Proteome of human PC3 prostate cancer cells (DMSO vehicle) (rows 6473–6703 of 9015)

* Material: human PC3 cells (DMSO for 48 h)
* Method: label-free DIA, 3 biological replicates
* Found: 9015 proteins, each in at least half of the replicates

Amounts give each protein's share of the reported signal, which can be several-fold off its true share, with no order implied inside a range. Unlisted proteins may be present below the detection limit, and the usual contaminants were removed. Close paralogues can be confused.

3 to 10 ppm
* ABCA3 – Phospholipid-transporting ATPase ABCA3
* ABCG1 – ATP-binding cassette sub-family G member 1
* ABHD17B – Alpha/beta hydrolase domain-containing protein 17B
* ABHD4 – (Lyso)-N-acylphosphatidylethanolamine lipase
* ACAD10 – Acyl-CoA dehydrogenase family member 10
* ACYP2 – Acylphosphatase-2
* ADAM19 – Disintegrin and metalloproteinase domain-containing protein 19
* ALDH2 – Aldehyde dehydrogenase, mitochondrial
* ALG11 – GDP-Man:Man(3)GlcNAc(2)-PP-Dol alpha-1,2-mannosyltransferase
* ANKIB1 – Ankyrin repeat and IBR domain-containing protein 1
* ANO8 – Anoctamin-8
* AP4E1 – AP-4 complex subunit epsilon-1
* AREL1 – Apoptosis-resistant E3 ubiquitin protein ligase 1
* ARHGEF37 – Rho guanine nucleotide exchange factor 37
* ARID5B – AT-rich interactive domain-containing protein 5B
* ARMC7 – Armadillo repeat-containing protein 7
* ARSK – Arylsulfatase K
* ASB3 – Ankyrin repeat and SOCS box protein 3
* ASH1L – Histone-lysine N-methyltransferase ASH1L
* ATP2B2 – Plasma membrane calcium-transporting ATPase 2
* ATXN1 – Ataxin-1
* BARD1 – BRCA1-associated RING domain protein 1
* BCAS4 – Breast carcinoma-amplified sequence 4
* BCL2L11 – Bcl-2-like protein 11
* BRF1 – Transcription factor IIIB 90 kDa subunit
* C9orf85 – Uncharacterized protein C9orf85
* CAPRIN2 – Caprin-2
* CCDC32 – Coiled-coil domain-containing protein 32
* CDC45 – Cell division control protein 45 homolog
* CDK2AP1 – Cyclin-dependent kinase 2-associated protein 1
* CDK8 – Cyclin-dependent kinase 8
* CENPP – Centromere protein P
* CHPT1 – Cholinephosphotransferase 1
* CIAO2B – Cytosolic iron-sulfur assembly component 2B
* CIR1 – Corepressor interacting with RBPJ 1
* CIZ1 – Cip1-interacting zinc finger protein
* COPRS – Coordinator of PRMT5 and differentiation stimulator
* CRAT – Carnitine O-acetyltransferase
* CTC1 – CST complex subunit CTC1
* CYB5R4 – Cytochrome b5 reductase 4
* DCAF11 – DDB1- and CUL4-associated factor 11
* DENND2B – DENN domain-containing protein 2B
* DEPDC5 – GATOR1 complex protein DEPDC5
* DGKZ – Diacylglycerol kinase zeta
* DHX32 – Putative pre-mRNA-splicing factor ATP-dependent RNA helicase DHX32
* DIP2C – Disco-interacting protein 2 homolog C
* DNAJC21 – DnaJ homolog subfamily C member 21
* DSEL – Dermatan-sulfate epimerase-like protein
* EFNB2 – Ephrin-B2
* EIF2AK3 – Eukaryotic translation initiation factor 2-alpha kinase 3
* ENG – Endoglin
* EPHX4 – Epoxide hydrolase 4
* ERCC6L2 – DNA excision repair protein ERCC-6-like 2
* EXTL2 – Exostosin-like 2
* FBXL17 – F-box/LRR-repeat protein 17
* FEM1B – Protein fem-1 homolog B
* FKRP – Ribitol 5-phosphate transferase FKRP
* FMNL3 – Formin-like protein 3
* FOSL2 – Fos-related antigen 2
* GARRE1 – Granule associated Rac and RHOG effector protein 1
* GBP2 – Guanylate-binding protein 2
* GBX2 – Homeobox protein GBX-2
* GFOD1 – Glucose-fructose oxidoreductase domain-containing protein 1
* GLDC – Glycine dehydrogenase (decarboxylating), mitochondrial
* GPC6 – Glypican-6
* GSPT2 – Eukaryotic peptide chain release factor GTP-binding subunit ERF3B
* GTF2A2 – Transcription initiation factor IIA subunit 2
* HAUS3 – HAUS augmin-like complex subunit 3
* HDHD3 – Haloacid dehalogenase-like hydrolase domain-containing protein 3
* HERC5 – E3 ISG15--protein ligase HERC5
* HGFAC – Hepatocyte growth factor activator serine protease
* HROB – Homologous recombination OB-fold protein
* IFFO2 – Intermediate filament family orphan 2
* IFT88 – Intraflagellar transport protein 88 homolog
* IL6ST – Interleukin-6 receptor subunit beta
* IQSEC2 – IQ motif and SEC7 domain-containing protein 2
* ITPKB – Inositol-trisphosphate 3-kinase B
* JADE2 – E3 ubiquitin-protein ligase Jade-2
* KAT14 – Cysteine-rich protein 2-binding protein
* KATNBL1 – KATNB1-like protein 1
* KIAA0319L – Dyslexia-associated protein KIAA0319-like protein
* KIAA1143 – Uncharacterized protein KIAA1143
* KLF4 – Krueppel-like factor 4
* KLHL11 – Kelch-like protein 11
* KLHL5 – Kelch-like protein 5
* KLHL7 – Kelch-like protein 7
* LARP1B – La-related protein 1B
* LCMT2 – tRNA wybutosine-synthesizing protein 4
* LDB1 – LIM domain-binding protein 1
* LDLRAP1 – Low density lipoprotein receptor adapter protein 1
* LIMD2 – LIM domain-containing protein 2
* LMF1 – Lipase maturation factor 1
* LRP12 – Low-density lipoprotein receptor-related protein 12
* LYSMD3 – LysM and putative peptidoglycan-binding domain-containing protein 3
* MACIR – Macrophage immunometabolism regulator
* MAP3K11 – Mitogen-activated protein kinase kinase kinase 11
* MAST4 – Microtubule-associated serine/threonine-protein kinase 4
* MCOLN1 – Mucolipin-1
* MED9 – Mediator of RNA polymerase II transcription subunit 9
* MGAT4B – Alpha-1,3-mannosyl-glycoprotein 4-beta-N-acetylglucosaminyltransferase B
* MINK1 – Misshapen-like kinase 1
* MLLT6 – Protein AF-17
* MRM2 – rRNA methyltransferase 2, mitochondrial
* MRS2 – Magnesium transporter MRS2 homolog, mitochondrial
* MSRB2 – Methionine-R-sulfoxide reductase B2, mitochondrial
* MTERF1 – Transcription termination factor 1, mitochondrial
* MTMR3 – Phosphatidylinositol-3,5-bisphosphate 3-phosphatase MTMR3
* NAA16 – N-alpha-acetyltransferase 16, NatA auxiliary subunit
* NAB2 – NGFI-A-binding protein 2
* NACC2 – Nucleus accumbens-associated protein 2
* NAGLU – Alpha-N-acetylglucosaminidase
* NAXD – ATP-dependent (S)-NAD(P)H-hydrate dehydratase
* NCOA2 – Nuclear receptor coactivator 2
* NMNAT3 – Nicotinamide/nicotinic acid mononucleotide adenylyltransferase 3
* NPHP3 – Nephrocystin-3
* NTN4 – Netrin-4
* NUDT6 – Nucleoside diphosphate-linked moiety X motif 6
* OAS2 – 2'-5'-oligoadenylate synthase 2
* ONECUT3 – One cut domain family member 3
* OSBPL5 – Oxysterol-binding protein-related protein 5
* OSBPL7 – Oxysterol-binding protein-related protein 7
* PAIP2 – Polyadenylate-binding protein-interacting protein 2
* PCNX3 – Pecanex-like protein 3
* PDZD11 – PDZ domain-containing protein 11
* PHF1 – PHD finger protein 1
* PIAS4 – E3 SUMO-protein ligase PIAS4
* PICK1 – PRKCA-binding protein
* PIK3CD – Phosphatidylinositol 4,5-bisphosphate 3-kinase catalytic subunit delta isoform
* PJA2 – E3 ubiquitin-protein ligase Praja-2
* PLCD4 – 1-phosphatidylinositol 4,5-bisphosphate phosphodiesterase delta-4
* PLEKHH3 – Pleckstrin homology domain-containing family H member 3
* PLEKHN1 – Pleckstrin homology domain-containing family N member 1
* PLPP6 – Polyisoprenoid diphosphate/phosphate phosphohydrolase PLPP6
* PNPLA8 – Calcium-independent phospholipase A2-gamma
* POLR2M – DNA-directed RNA polymerase II subunit GRINL1A
* POM121 – Nuclear envelope pore membrane protein POM 121
* PPM1D – Protein phosphatase 1D
* PRAG1 – Inactive tyrosine-protein kinase PRAG1
* PRKRIP1 – PRKR-interacting protein 1
* PROSER1 – Proline and serine-rich protein 1
* PRSS23 – Serine protease 23
* PSMB10 – Proteasome subunit beta type-10
* PTMS – Parathymosin
* RAB3IP – Rab-3A-interacting protein
* RASA2 – Ras GTPase-activating protein 2
* RASAL2 – Ras GTPase-activating protein nGAP
* RB1CC1 – RB1-inducible coiled-coil protein 1
* RCOR3 – REST corepressor 3
* REEP3 – Receptor expression-enhancing protein 3
* REEP4 – Receptor expression-enhancing protein 4
* RFX5 – DNA-binding protein RFX5
* RNF167 – E3 ubiquitin-protein ligase RNF167
* RNF24 – RING finger protein 24
* ROGDI – Protein rogdi homolog
* RPP21 – Ribonuclease P protein subunit p21
* RPS6KC1 – Ribosomal protein S6 kinase delta-1
* SAMD1 – Sterile alpha motif domain-containing protein 1
* SCEL – Sciellin
* SENP1 – Sentrin-specific protease 1
* SENP2 – Sentrin-specific protease 2
* SENP7 – Sentrin-specific protease 7
* SHB – SH2 domain-containing adapter protein B
* SIGMAR1 – Sigma non-opioid intracellular receptor 1
* SIVA1 – Apoptosis regulatory protein Siva
* SLC25A23 – Mitochondrial adenyl nucleotide antiporter SLC25A23
* SLC25A25 – Mitochondrial adenyl nucleotide antiporter SLC25A25
* SLC25A39 – Mitochondrial glutathione transporter SLC25A39
* SLC25A46 – Mitochondrial outer membrane protein SLC25A46
* SLC26A11 – Sodium-independent sulfate anion transporter
* SLC30A5 – Proton-coupled zinc antiporter SLC30A5
* SLC35F5 – Solute carrier family 35 member F5
* SLC49A4 – Solute carrier family 49 member 4
* SLC7A6OS – Probable RNA polymerase II nuclear localization protein SLC7A6OS
* SMAP – Small acidic protein
* SMG6 – Telomerase-binding protein EST1A
* SNRK – SNF-related serine/threonine-protein kinase
* SNTA1 – Alpha-1-syntrophin
* SP2 – Transcription factor Sp2
* SPPL3 – Signal peptide peptidase-like 3
* SPRYD3 – SPRY domain-containing protein 3
* STK16 – Serine/threonine-protein kinase 16
* STX3 – Syntaxin-3
* SUGCT – Succinyl-CoA:glutarate CoA-transferase
* SYVN1 – E3 ubiquitin-protein ligase synoviolin
* TADA2B – Transcriptional adapter 2-beta
* TAGLN – Transgelin
* TATDN3 – Deoxyribonuclease TATDN3
* TBC1D2 – TBC1 domain family member 2A
* TBC1D8 – TBC1 domain family member 8
* TCF7L2 – Transcription factor 7-like 2
* TDRD3 – Tudor domain-containing protein 3
* TECPR1 – Tectonin beta-propeller repeat-containing protein 1
* TEFM – Transcription elongation factor, mitochondrial
* TFE3 – Transcription factor E3
* TGFB2 – Transforming growth factor beta-2 proprotein
* TGIF1 – Homeobox protein TGIF1
* TIFA – TRAF-interacting protein with FHA domain-containing protein A
* TLK1 – Serine/threonine-protein kinase tousled-like 1
* TMEM156 – Transmembrane protein 156
* TMEM222 – Transmembrane protein 222
* TMEM67 – Meckelin
* TNS4 – Tensin-4
* TOR3A – Torsin-3A
* TRABD – TraB domain-containing protein
* TRIM14 – Tripartite motif-containing protein 14
* TSNARE1 – t-SNARE domain-containing protein 1
* TTC3 – E3 ubiquitin-protein ligase TTC3
* TXNL4B – Thioredoxin-like protein 4B
* UBE3D – E3 ubiquitin-protein ligase E3D
* UBN2 – Ubinuclein-2
* UIMC1 – BRCA1-A complex subunit RAP80
* USP1 – Ubiquitin carboxyl-terminal hydrolase 1
* USP42 – Ubiquitin carboxyl-terminal hydrolase 42
* UST – Uronyl 2-sulfotransferase
* VEZT – Vezatin
* WARS2 – Tryptophan--tRNA ligase, mitochondrial
* WASF1 – Actin-binding protein WASF1
* WDR62 – WD repeat-containing protein 62
* WDSUB1 – WD repeat, SAM and U-box domain-containing protein 1
* WDTC1 – WD and tetratricopeptide repeats protein 1
* WIPI1 – WD repeat domain phosphoinositide-interacting protein 1
* WLS – Protein wntless homolog
* ZFYVE27 – Protrudin
* ZNF217 – Zinc finger protein 217
* ZNF273 – Zinc finger protein 273
* ZNF277 – Zinc finger protein 277
* ZNF33A – Zinc finger protein 33A
* ZNF460 – Zinc finger protein 460
* ZNF644 – Zinc finger protein 644
* ZNF687 – Zinc finger protein 687
* ZSWIM1 – Zinc finger SWIM domain-containing protein 1